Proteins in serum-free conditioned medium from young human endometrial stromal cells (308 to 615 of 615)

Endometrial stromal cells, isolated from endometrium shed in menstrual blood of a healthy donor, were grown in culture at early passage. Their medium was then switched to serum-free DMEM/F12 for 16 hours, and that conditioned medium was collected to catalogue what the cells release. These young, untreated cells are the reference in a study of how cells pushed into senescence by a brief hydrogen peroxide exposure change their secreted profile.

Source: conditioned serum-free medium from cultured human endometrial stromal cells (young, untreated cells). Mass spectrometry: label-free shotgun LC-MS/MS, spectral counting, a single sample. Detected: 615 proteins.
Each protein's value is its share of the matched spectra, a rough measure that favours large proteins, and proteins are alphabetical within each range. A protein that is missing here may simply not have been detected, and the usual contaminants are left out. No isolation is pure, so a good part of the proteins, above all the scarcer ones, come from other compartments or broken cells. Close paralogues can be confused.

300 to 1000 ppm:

| gene | protein id | protein name | usual location |
| --- | --- | --- | --- |
| ACYP1 | P07311 | Acylphosphatase-1 |  |
| ADAM19 | Q9H013 | Disintegrin and metalloproteinase domain-containing protein 19 | membrane |
| ADPRS | Q9NX46 | ADP-ribosylhydrolase ARH3 | nucleus and cytoplasm |
| ADSS2 | P30520 | Adenylosuccinate synthetase isozyme 2 | cytoplasm and mitochondrion |
| AEBP1 | Q8IUX7 | Adipocyte enhancer-binding protein 1 | secreted and cytoplasm |
| AIMP1 | Q12904 | Aminoacyl tRNA synthase complex-interacting multifunctional protein 1 | nucleus and cytoplasm |
| ALDOC | P09972 | Fructose-bisphosphate aldolase C |  |
| ANGPTL2 | Q9UKU9 | Angiopoietin-related protein 2 | secreted |
| ANXA5 | P08758 | Annexin A5 |  |
| AP2A1 | O95782 | AP-2 complex subunit alpha-1 | cell membrane and membrane |
| AP2B1 | P63010 | AP-2 complex subunit beta | cell membrane and membrane |
| ARCN1 | P48444 | Coatomer subunit delta | cytoplasm and Golgi |
| ARHGDIA | P52565 | Rho GDP-dissociation inhibitor 1 | cytoplasm |
| ARPC3 | O15145 | Actin-related protein 2/3 complex subunit 3 | cytoplasm and cytoskeleton |
| ARPC5 | O15511 | Actin-related protein 2/3 complex subunit 5 | cytoplasm and cytoskeleton |
| BLMH | Q13867 | Bleomycin hydrolase | cytoplasm and cytoplasmic granule |
| BPNT1 | O95861 | 3'(2'),5'-bisphosphate nucleotidase 1 |  |
| CBR3 | O75828 | Carbonyl reductase [NADPH] 3 | cytoplasm |
| CD55 | P08174 | Complement decay-accelerating factor | cell membrane and secreted |
| CFL2 | Q9Y281 | Cofilin-2 | nucleus and cytoplasm |
| CLEC11A | Q9Y240 | C-type lectin domain family 11 member A | cytoplasm and secreted |
| CMPK1 | P30085 | UMP-CMP kinase | nucleus and cytoplasm |
| CNPY2 | Q9Y2B0 | Protein canopy homolog 2 | endoplasmic reticulum |
| COL11A1 | P12107 | Collagen alpha-1(XI) chain | secreted and extracellular space |
| CPQ | Q9Y646 | Carboxypeptidase Q | endoplasmic reticulum and Golgi |
| CS | O75390 | Citrate synthase, mitochondrial | mitochondrion |
| CSRP2 | Q16527 | Cysteine and glycine-rich protein 2 | nucleus |
| CYB5R2 | Q6BCY4 | NADH-cytochrome b5 reductase 2 |  |
| CZIB | Q9NWV4 | CXXC motif containing zinc binding protein |  |
| DCN | P07585 | Decorin | secreted and extracellular space |
| DDAH2 | O95865 | Putative hydrolase DDAH2 | cytoplasm and mitochondrion |
| DDT | P30046 | D-dopachrome decarboxylase | cytoplasm |
| DNASE2 | O00115 | Deoxyribonuclease-2-alpha | lysosome |
| DPP7 | Q9UHL4 | Dipeptidyl peptidase 2 | lysosome and cytoplasmic vesicle |
| DSTN | P60981 | Destrin |  |
| EIF1AX | P47813 | Eukaryotic translation initiation factor 1A, X-chromosomal | cytoplasm |
| EIF6 | P56537 | Eukaryotic translation initiation factor 6 | cytoplasm and nucleus |
| ENAH | Q8N8S7 | Protein enabled homolog | cytoplasm and cytoskeleton |
| ENOPH1 | Q9UHY7 | Enolase-phosphatase E1 | cytoplasm and nucleus |
| EPDR1 | Q9UM22 | Mammalian ependymin-related protein 1 | lysosome and secreted |
| ESD | P10768 | S-formylglutathione hydrolase | cytoplasm and cytoplasmic vesicle |
| ESYT1 | Q9BSJ8 | Extended synaptotagmin-1 | endoplasmic reticulum and cell membrane |
| FABP4 | P15090 | Fatty acid-binding protein, adipocyte | cytoplasm and nucleus |
| FGF7 | P21781 | Fibroblast growth factor 7 | secreted |
| FKBP2 | P26885 | Peptidyl-prolyl cis-trans isomerase FKBP2 | endoplasmic reticulum |
| FUCA1 | P04066 | Tissue alpha-L-fucosidase | lysosome |
| GGCT | O75223 | Gamma-glutamylcyclotransferase |  |
| GLB1 | P16278 | Beta-galactosidase | lysosome and cytoplasm |
| GLRX | P35754 | Glutaredoxin-1 | cytoplasm |
| GNPDA2 | Q8TDQ7 | Glucosamine-6-phosphate deaminase 2 | cytoplasm |
| GNPNAT1 | Q96EK6 | Glucosamine 6-phosphate N-acetyltransferase | Golgi and endosome membrane |
| GPNMB | Q14956 | Transmembrane glycoprotein NMB | cell membrane and melanosome membrane |
| GSTM2 | P28161 | Glutathione S-transferase Mu 2 | cytoplasm |
| H2AC4/H2AC1 | P04908 | Histone H2A type 1-B/E | nucleus and chromosome |
| HAGH | Q16775 | Hydroxyacylglutathione hydrolase, mitochondrial | mitochondrion and cytoplasm |
| HDHD2 | Q9H0R4 | Haloacid dehalogenase-like hydrolase domain-containing protein 2 |  |
| HEBP2 | Q9Y5Z4 | Heme-binding protein 2 | cytoplasm and mitochondrion |
| HMGA1 | P17096 | High mobility group protein HMG-I/HMG-Y | nucleus and chromosome |
| HNRNPA2B1 | P22626 | Heterogeneous nuclear ribonucleoproteins A2/B1 | nucleus and nucleoplasm |
| IDI1 | Q13907 | Isopentenyl-diphosphate Delta-isomerase 1 | peroxisome |
| IGFBP3 | P17936 | Insulin-like growth factor-binding protein 3 | secreted and nucleus |
| LCN2 | P80188 | Neutrophil gelatinase-associated lipocalin | secreted and cytoplasmic granule lumen |
| LGMN | Q99538 | Legumain | lysosome |
| LTA4H | P09960 | Leukotriene A-4 hydrolase | cytoplasm |
| MAN2A1 | Q16706 | Alpha-mannosidase 2 | Golgi |
| MANF | P55145 | Mesencephalic astrocyte-derived neurotrophic factor | secreted and endoplasmic reticulum |
| MAPRE1 | Q15691 | Microtubule-associated protein RP/EB family member 1 | cytoplasm and cytoskeleton |
| MET | P08581 | Hepatocyte growth factor receptor | membrane and secreted |
| MRC2 | Q9UBG0 | C-type mannose receptor 2 | membrane |
| NECTIN2 | Q92692 | Nectin-2 | cell membrane |
| NID2 | Q14112 | Nidogen-2 | secreted and extracellular space |
| NIF3L1 | Q9GZT8 | NIF3-like protein 1 | cytoplasm and nucleus |
| NIT2 | Q9NQR4 | Omega-amidase NIT2 | cytoplasm |
| NLN | Q9BYT8 | Neurolysin, mitochondrial | mitochondrion and cytoplasm |
| NQO2 | P16083 | Ribosyldihydronicotinamide dehydrogenase [quinone] | cytoplasm |
| NUDT2 | P50583 | Bis(5'-nucleosyl)-tetraphosphatase [asymmetrical] |  |
| NUTF2 | P61970 | Nuclear transport factor 2 | cytoplasm and cytosol |
| OTUB1 | Q96FW1 | Ubiquitin thioesterase OTUB1 | cytoplasm |
| PA2G4 | Q9UQ80 | Proliferation-associated protein 2G4 | cytoplasm and nucleus |
| PAM | P19021 | Peptidyl-glycine alpha-amidating monooxygenase | cytoplasmic vesicle and secretory vesicle membrane |
| PAMR1 | Q6UXH9 | Inactive serine protease PAMR1 | secreted |
| PDGFC | Q9NRA1 | Platelet-derived growth factor C | cytoplasm and cytosol |
| PDLIM7 | Q9NR12 | PDZ and LIM domain protein 7 | cytoplasm and cytoskeleton |
| PDXK | O00764 | Pyridoxal kinase | cytoplasm and cytosol |
| PFAS | O15067 | Phosphoribosylformylglycinamidine synthase | cytoplasm |
| PGD | P52209 | 6-phosphogluconate dehydrogenase, decarboxylating | cytoplasm |
| PGM1 | P36871 | Phosphoglucomutase-1 | cytoplasm |
| PGM3 | O95394 | Phosphoacetylglucosamine mutase |  |
| PHPT1 | Q9NRX4 | 14 kDa phosphohistidine phosphatase | cytoplasm |
| PLAUR | Q03405 | Urokinase plasminogen activator surface receptor | cell membrane and cell projection |
| PLEC | Q15149 | Plectin | cytoplasm and cytoskeleton |
| PPIF | P30405 | Peptidyl-prolyl cis-trans isomerase F, mitochondrial | mitochondrion |
| PPIL1 | Q9Y3C6 | Peptidyl-prolyl cis-trans isomerase-like 1 | nucleus |
| PPIL3 | Q9H2H8 | Peptidyl-prolyl cis-trans isomerase-like 3 |  |
| PRDX1 | Q06830 | Peroxiredoxin-1 | cytoplasm and melanosome |
| PROCR | Q9UNN8 | Endothelial protein C receptor | membrane |
| PSMA2 | P25787 | Proteasome subunit alpha type-2 | cytoplasm and nucleus |
| PSMA6 | P60900 | Proteasome subunit alpha type-6 | cytoplasm and nucleus |
| PSMA7 | O14818 | Proteasome subunit alpha type-7 | cytoplasm and nucleus |
| PSMB3 | P49720 | Proteasome subunit beta type-3 | cytoplasm and nucleus |
| PSMB5 | P28074 | Proteasome subunit beta type-5 | cytoplasm and nucleus |
| PTPRG | P23470 | Receptor-type tyrosine-protein phosphatase gamma | membrane |
| PTPRJ | Q12913 | Receptor-type tyrosine-protein phosphatase eta | cell membrane and cell projection |
| QPCT | Q16769 | Glutaminyl-peptide cyclotransferase | secreted |
| RAB11B | Q15907 | Ras-related protein Rab-11B | recycling endosome membrane and cytoplasmic vesicle |
| RAB7A | P51149 | Ras-related protein Rab-7a | cytoplasmic vesicle and phagosome membrane |
| RAN | P62826 | GTP-binding nuclear protein Ran | nucleus and cytoplasm |
| RBBP4 | Q09028 | Histone-binding protein RBBP4 | nucleus and chromosome |
| RBBP9 | O75884 | Serine hydrolase RBBP9 |  |
| RPL12 | P30050 | Large ribosomal subunit protein uL11 | cytoplasm |
| S100A8 | P05109 | Protein S100-A8 | secreted and cytoplasm |
| S100A9 | P06702 | Protein S100-A9 | secreted and cytoplasm |
| SDF4 | Q9BRK5 | 45 kDa calcium-binding protein | Golgi and cytoplasm |
| SEMA3A | Q14563 | Semaphorin-3A | secreted |
| SERPINB2 | P05120 | Plasminogen activator inhibitor 2 | cytoplasm and secreted |
| SGSH | P51688 | N-sulphoglucosamine sulphohydrolase | lysosome |
| SH3BGRL3 | Q9H299 | SH3 domain-binding glutamic acid-rich-like protein 3 | cytoplasm and cytosol |
| SPOCK1 | Q08629 | Testican-1 | secreted and extracellular space |
| SRPX2 | O60687 | Sushi repeat-containing protein SRPX2 | secreted and cytoplasm |
| SSC5D | A1L4H1 | Soluble scavenger receptor cysteine-rich domain-containing protein SSC5D | secreted and cytoplasm |
| TAGLN2 | P37802 | Transgelin-2 |  |
| TGFB2 | P61812 | Transforming growth factor beta-2 proprotein | secreted and extracellular space |
| TPM1 | P09493 | Tropomyosin alpha-1 chain | cytoplasm and cytoskeleton |
| TSN | Q15631 | Translin | cytoplasm and nucleus |
| TWF2 | Q6IBS0 | Twinfilin-2 | cytoplasm and cytoskeleton |
| TXNDC17 | Q9BRA2 | Thioredoxin domain-containing protein 17 | cytoplasm |
| TXNDC5 | Q8NBS9 | Thioredoxin domain-containing protein 5 | endoplasmic reticulum |
| TXNL1 | O43396 | Thioredoxin-like protein 1 | cytoplasm and nucleus |
| UBE2V1 | Q13404 | Ubiquitin-conjugating enzyme E2 variant 1 | nucleus |
| ULBP2 | Q9BZM5 | UL16-binding protein 2 | cell membrane and endoplasmic reticulum |
| UROD | P06132 | Uroporphyrinogen decarboxylase | cytoplasm and cytosol |
| YWHAB | P31946 | 14-3-3 protein beta/alpha | cytoplasm and melanosome |
| YWHAG | P61981 | 14-3-3 protein gamma | cytoplasm and cytosol |
| YWHAQ | P27348 | 14-3-3 protein theta | cytoplasm |

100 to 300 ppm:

| symbol | accession | protein name | usual location |
| --- | --- | --- | --- |
| ACAA2 | P42765 | 3-ketoacyl-CoA thiolase, mitochondrial | mitochondrion |
| ACBD3 | Q9H3P7 | Golgi resident protein GCP60 | Golgi and mitochondrion |
| ACE | P12821 | Angiotensin-converting enzyme | cell membrane and cytoplasm |
| ACTBL2 | Q562R1 | Beta-actin-like protein 2 | cytoplasm and cytoskeleton |
| ADAM9 | Q13443 | Disintegrin and metalloproteinase domain-containing protein 9 | cell membrane and secreted |
| ADM | P35318 | Pro-adrenomedullin | secreted |
| AHNAK | Q09666 | Neuroblast differentiation-associated protein AHNAK | nucleus |
| ANP32B | Q92688 | Acidic leucine-rich nuclear phosphoprotein 32 family member B | nucleus and cytoplasm |
| ANTXR1 | Q9H6X2 | Anthrax toxin receptor 1 | cell membrane and cell projection |
| AP2A2 | O94973 | AP-2 complex subunit alpha-2 | cell membrane and membrane |
| APP | P05067 | Amyloid-beta precursor protein | cell membrane and membrane |
| ARHGDIB | P52566 | Rho GDP-dissociation inhibitor 2 | cytoplasm and cytosol |
| ARSA | P15289 | Arylsulfatase A | endoplasmic reticulum and lysosome |
| ARSB | P15848 | Arylsulfatase B | lysosome and cell surface |
| AZGP1 | P25311 | Zinc-alpha-2-glycoprotein | secreted |
| BANF1 | O75531 | Barrier-to-autointegration factor | nucleus and chromosome |
| BASP1 | P80723 | Brain acid soluble protein 1 | cell membrane and cell projection |
| BOLA2 | Q9H3K6 | BolA-like protein 2 | cytoplasm and nucleus |
| C1QBP | Q07021 | Complement component 1 Q subcomponent-binding protein, mitochondrial | mitochondrion and nucleus |
| C1QTNF5 | Q9BXJ0 | Complement C1q tumor necrosis factor-related protein 5 | secreted |
| CANX | P27824 | Calnexin | endoplasmic reticulum and mitochondrion |
| CAPZA1 | P52907 | F-actin-capping protein subunit alpha-1 | cytoplasm and cytoskeleton |
| CCN3 | P48745 | CCN family member 3 | secreted and cytoplasm |
| CD276 | Q5ZPR3 | CD276 antigen | membrane |
| CDH11 | P55287 | Cadherin-11 | cell membrane |
| CNDP2 | Q96KP4 | Cytosolic non-specific dipeptidase | cytoplasm |
| CNRIP1 | Q96F85 | CB1 cannabinoid receptor-interacting protein 1 |  |
| COPG1 | Q9Y678 | Coatomer subunit gamma-1 | cytoplasm and Golgi |
| CRIM1 | Q9NZV1 | Cysteine-rich motor neuron 1 protein | secreted and cell membrane |
| CRYZ | Q08257 | Quinone oxidoreductase | cytoplasm |
| CTHRC1 | Q96CG8 | Collagen triple helix repeat-containing protein 1 | secreted and extracellular space |
| CTSA | P10619 | Lysosomal protective protein | lysosome |
| CTSK | P43235 | Cathepsin K | lysosome and secreted |
| DCBLD1 | Q8N8Z6 | Discoidin, CUB and LCCL domain-containing protein 1 | membrane |
| DDX1 | Q92499 | ATP-dependent RNA helicase DDX1 | nucleus and cytoplasm |
| DKK1 | O94907 | Dickkopf-related protein 1 | secreted |
| DTD1 | Q8TEA8 | D-aminoacyl-tRNA deacylase 1 | nucleus and cytoplasm |
| ECI1 | P42126 | Enoyl-CoA delta isomerase 1, mitochondrial | mitochondrion |
| EDA2R | Q9HAV5 | Tumor necrosis factor receptor superfamily member 27 | membrane |
| EEF2 | P13639 | Elongation factor 2 | cytoplasm and nucleus |
| EGFR | P00533 | Epidermal growth factor receptor | cell membrane and endoplasmic reticulum |
| EIF4A1 | P60842 | Eukaryotic initiation factor 4A-I | cytoplasm and perinuclear region |
| ELOB | Q15370 | Elongin-B | nucleus |
| ENO2 | P09104 | Gamma-enolase | cytoplasm and cell membrane |
| EPHA5 | P54756 | Ephrin type-A receptor 5 | cell membrane and cell projection |
| EXT1 | Q16394 | Exostosin-1 | Golgi and endoplasmic reticulum |
| EXTL2 | Q9UBQ6 | Exostosin-like 2 | endoplasmic reticulum and secreted |
| FABP5 | Q01469 | Fatty acid-binding protein 5 | cytoplasm and nucleus |
| FHL1 | Q13642 | Four and a half LIM domains protein 1 | cytoplasm and nucleus |
| FKBP1A | P62942 | Peptidyl-prolyl cis-trans isomerase FKBP1A | cytoplasm and cytosol |
| FSTL3 | O95633 | Follistatin-related protein 3 | secreted and nucleus |
| GAA | P10253 | Lysosomal alpha-glucosidase | lysosome |
| GALNS | P34059 | N-acetylgalactosamine-6-sulfatase | lysosome |
| GALNT2 | Q10471 | Polypeptide N-acetylgalactosaminyltransferase 2 | Golgi and secreted |
| GART | P22102 | Trifunctional purine biosynthetic protein adenosine-3 |  |
| GNB1 | P62873 | Guanine nucleotide-binding protein G(I)/G(S)/G(T) subunit beta-1 |  |
| GNG12 | Q9UBI6 | Guanine nucleotide-binding protein G(I)/G(S)/G(O) subunit gamma-12 | cell membrane |
| GSTM5 | P46439 | Glutathione S-transferase Mu 5 | cytoplasm |
| H4C1 | P62805 | Histone H4 | nucleus and chromosome |
| HADH | Q16836 | Hydroxyacyl-coenzyme A dehydrogenase, mitochondrial | mitochondrion |
| HDGF | P51858 | Hepatoma-derived growth factor | nucleus and cytoplasm |
| HLA-B | P01889 | HLA class I histocompatibility antigen, B alpha chain | cell membrane and endoplasmic reticulum |
| HLA-C | P10321 | HLA class I histocompatibility antigen, C alpha chain | cell membrane and endoplasmic reticulum |
| HMCN1 | Q96RW7 | Hemicentin-1 | secreted and extracellular space |
| HNRNPC | P07910 | Heterogeneous nuclear ribonucleoproteins C1/C2 | nucleus |
| HSPE1 | P61604 | 10 kDa heat shock protein, mitochondrial | mitochondrion |
| HSPH1 | Q92598 | Heat shock protein 105 kDa | cytoplasm |
| HTRA1 | Q92743 | Serine protease HTRA1 | cell membrane and secreted |
| HYI | Q5T013 | Putative hydroxypyruvate isomerase |  |
| ICAM1 | P05362 | Intercellular adhesion molecule 1 | membrane |
| IFT25 | Q9Y547 | Intraflagellar transport protein 25 homolog | cell projection and cilium |
| IGF2 | P01344 | Insulin-like growth factor 2 | secreted |
| ISG15 | P05161 | Ubiquitin-like protein ISG15 | cytoplasm and secreted |
| ISLR | O14498 | Immunoglobulin superfamily containing leucine-rich repeat protein | secreted |
| ISOC1 | Q96CN7 | Isochorismatase domain-containing protein 1 |  |
| LAMA1 | P25391 | Laminin subunit alpha-1 | secreted and extracellular space |
| LAMP2 | P13473 | Lysosome-associated membrane glycoprotein 2 | lysosome and endosome membrane |
| LANCL1 | O43813 | Glutathione S-transferase LANCL1 | cytoplasm and cell membrane |
| LASP1 | Q14847 | LIM and SH3 domain protein 1 | cytoplasm and cell cortex |
| LHPP | Q9H008 | Phospholysine phosphohistidine inorganic pyrophosphate phosphatase | cytoplasm and nucleus |
| LRP6 | O75581 | Low-density lipoprotein receptor-related protein 6 | cell membrane and endoplasmic reticulum |
| LRRIQ1 | Q96JM4 | Leucine-rich repeat- and IQ domain-containing protein 1 |  |
| MAN2B1 | O00754 | Lysosomal alpha-mannosidase | lysosome |
| MAP1LC3B2 | A6NCE7 | Microtubule-associated protein 1 light chain 3 beta 2 | cytoplasmic vesicle and autophagosome membrane |
| MAT2B | Q9NZL9 | Methionine adenosyltransferase 2 subunit beta |  |
| MATN2 | O00339 | Matrilin-2 | secreted |
| MFAP2 | P55001 | Microfibrillar-associated protein 2 | secreted and extracellular space |
| MIF | P14174 | Macrophage migration inhibitory factor | secreted and cytoplasm |
| MOXD1 | Q6UVY6 | DBH-like monooxygenase protein 1 | endoplasmic reticulum |
| MPO | P05164 | Myeloperoxidase | lysosome |
| MST1 | P26927 | Hepatocyte growth factor-like protein | secreted |
| MTPN | P58546 | Myotrophin | cytoplasm and nucleus |
| MYH9 | P35579 | Myosin-9 | cytoplasm and cytoskeleton |
| MYOF | Q9NZM1 | Myoferlin | cell membrane and nucleus |
| NAGA | P17050 | Alpha-N-acetylgalactosaminidase | lysosome |
| NECTIN3 | Q9NQS3 | Nectin-3 | cell membrane and postsynaptic cell membrane |
| NEDD8 | Q15843 | Ubiquitin-like protein NEDD8 | nucleus |
| NIPSNAP3A | Q9UFN0 | Protein NipSnap homolog 3A | cytoplasm and cytosol |
| NME1 | P15531 | Nucleoside diphosphate kinase A | cytoplasm and nucleus |
| NPEPL1 | Q8NDH3 | Probable aminopeptidase NPEPL1 |  |
| NRXN3 | Q9HDB5 | Neurexin-3-beta | presynaptic cell membrane |
| NTM | Q9P121 | Neurotrimin | cell membrane |
| NUDT1 | P36639 | Oxidized purine nucleoside triphosphate hydrolase | cytoplasm and cytosol |
| NUDT3 | O95989 | Diphosphoinositol polyphosphate phosphohydrolase 1 | cytoplasm and nucleus |
| OAF | Q86UD1 | Out at first protein homolog |  |
| OLFML3 | Q9NRN5 | Olfactomedin-like protein 3 | secreted |
| PAFAH1B1 | P43034 | Platelet-activating factor acetylhydrolase IB subunit beta | cytoplasm and cytoskeleton |
| PCBD1 | P61457 | Pterin-4-alpha-carbinolamine dehydratase | cytoplasm and nucleus |
| PCDH18 | Q9HCL0 | Protocadherin-18 | cell membrane |
| PCDH7 | O60245 | Protocadherin-7 | cell membrane |
| PDE6D | O43924 | Retinal rod rhodopsin-sensitive cGMP 3',5'-cyclic phosphodiesterase subunit delta | cytoplasm and cytosol |
| PDLIM1 | O00151 | PDZ and LIM domain protein 1 | cytoplasm and cytoskeleton |
| PGP | A6NDG6 | Glycerol-3-phosphate phosphatase |  |
| PIN4 | Q9Y237 | Peptidyl-prolyl cis-trans isomerase NIMA-interacting 4 | nucleus and nucleolus |
| PITHD1 | Q9GZP4 | PITH domain-containing protein 1 | cytoplasm |
| PITRM1 | Q5JRX3 | Presequence protease, mitochondrial | mitochondrion |
| PLA2G15 | Q8NCC3 | Lysosomal phospholipase A and acyltransferase | lysosome and secreted |
| PLPBP | O94903 | Pyridoxal phosphate homeostasis protein |  |
| PLXNB2 | O15031 | Plexin-B2 | cell membrane |
| PPIC | P45877 | Peptidyl-prolyl cis-trans isomerase C | cytoplasm |
| PPP1CB | P62140 | Serine/threonine-protein phosphatase PP1-beta catalytic subunit | cytoplasm and nucleus |
| PRDX2 | P32119 | Peroxiredoxin-2 | cytoplasm |
| PRSS23 | O95084 | Serine protease 23 | secreted |
| PSMA1 | P25786 | Proteasome subunit alpha type-1 | cytoplasm and nucleus |
| PSMA3 | P25788 | Proteasome subunit alpha type-3 | cytoplasm and nucleus |
| PSMA4 | P25789 | Proteasome subunit alpha type-4 | cytoplasm and nucleus |
| PSMB2 | P49721 | Proteasome subunit beta type-2 | cytoplasm and nucleus |
| PSMB4 | P28070 | Proteasome subunit beta type-4 | cytoplasm and nucleus |
| PSPH | P78330 | Phosphoserine phosphatase | cytoplasm and cytosol |
| PYGB | P11216 | Glycogen phosphorylase, brain form |  |
| RAD23B | P54727 | UV excision repair protein RAD23 homolog B | nucleus and cytoplasm |
| RAP1A | P62834 | Ras-related protein Rap-1A | cell membrane and cytoplasm |
| RARRES2 | Q99969 | Retinoic acid receptor responder protein 2 | secreted |
| RBMX | P38159 | RNA-binding motif protein, X chromosome | nucleus |
| RCN3 | Q96D15 | Reticulocalbin-3 | endoplasmic reticulum |
| RDX | P35241 | Radixin | cell membrane and cytoplasm |
| REXO2 | Q9Y3B8 | Oligoribonuclease, mitochondrial | mitochondrion and cytoplasm |
| RGMB | Q6NW40 | Repulsive guidance molecule B | cell membrane and membrane raft |
| RNASE4 | P34096 | Ribonuclease 4 | secreted |
| RO60 | P10155 | RNA-binding protein RO60 | cytoplasm |
| ROBO1 | Q9Y6N7 | Roundabout homolog 1 | cell membrane and cell projection |
| RPS10P5 | Q9NQ39 | Putative ribosomal protein eS10-like |  |
| RPSA | P08865 | Small ribosomal subunit protein uS2 | cell membrane and cytoplasm |
| S100A11 | P31949 | Protein S100-A11 | cytoplasm and nucleus |
| S100A13 | Q99584 | Protein S100-A13 | cytoplasm and secreted |
| S100A16 | Q96FQ6 | Protein S100-A16 | nucleus and nucleolus |
| SCARF2 | Q96GP6 | Scavenger receptor class F member 2 | membrane |
| SDF2 | Q99470 | Stromal cell-derived factor 2 | secreted |
| SECTM1 | Q8WVN6 | Secreted and transmembrane protein 1 | cell membrane and secreted |
| SELENBP1 | Q13228 | Methanethiol oxidase | nucleus and cytoplasm |
| SEMA6D | Q8NFY4 | Semaphorin-6D | cell membrane and cytoplasm |
| SERPINB9 | P50453 | Serpin B9 | cytoplasm |
| SERPINI1 | Q99574 | Neuroserpin | secreted and cytoplasmic vesicle |
| SGCE | O43556 | Epsilon-sarcoglycan | cell membrane and sarcolemma |
| SIAE | Q9HAT2 | Sialate O-acetylesterase | lysosome and cytoplasm |
| SIRPA | P78324 | Tyrosine-protein phosphatase non-receptor type substrate 1 | membrane |
| SLPI | P03973 | Antileukoproteinase | secreted |
| SMPDL3A | Q92484 | Cyclic GMP-AMP phosphodiesterase SMPDL3A | secreted |
| SPRYD4 | Q8WW59 | SPRY domain-containing protein 4 |  |
| SUMF2 | Q8NBJ7 | Inactive C-alpha-formylglycine-generating enzyme 2 | endoplasmic reticulum |
| SUMO2 | P61956 | Small ubiquitin-related modifier 2 | nucleus and pml body |
| TARS1 | P26639 | Threonine--tRNA ligase 1, cytoplasmic | cytoplasm |
| TATDN1 | Q6P1N9 | Deoxyribonuclease TATDN1 | nucleus |
| TMEM132A | Q24JP5 | Transmembrane protein 132A | Golgi and endoplasmic reticulum |
| TMOD3 | Q9NYL9 | Tropomodulin-3 | cytoplasm and cytoskeleton |
| TUBA1B | P68363 | Tubulin alpha-1B chain | cytoplasm and cytoskeleton |
| UAP1 | Q16222 | UDP-N-acetylhexosamine pyrophosphorylase | cytoplasm and cytosol |
| VAPA | Q9P0L0 | Vesicle-associated membrane protein-associated protein A | endoplasmic reticulum and cell membrane |
| VEGFC | P49767 | Vascular endothelial growth factor C | secreted |
| VNN1 | O95497 | Pantetheinase | cell membrane |
| VPS29 | Q9UBQ0 | Vacuolar protein sorting-associated protein 29 | cytoplasm and membrane |
| XPNPEP1 | Q9NQW7 | Xaa-Pro aminopeptidase 1 | cytoplasm and cytosol |
| YBX1 | P67809 | Y-box-binding protein 1 | cytoplasm and nucleus |
| YWHAH | Q04917 | 14-3-3 protein eta |  |